ART3, ADP-ribosyltransferase 3, Equus caballus

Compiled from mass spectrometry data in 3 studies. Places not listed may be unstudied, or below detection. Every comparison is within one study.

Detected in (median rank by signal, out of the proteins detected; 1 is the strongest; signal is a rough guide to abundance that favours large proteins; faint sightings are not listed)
- right ventricle: rank 530 of 4600 (1 study)
- right atrium: rank 520 of 3900 (2 studies, 480 to 550)
- left ventricle: rank 600 of 3600 (2 studies, 550 to 640)
- left atrium: rank 560 of 3100 (3 studies, 500 to 570)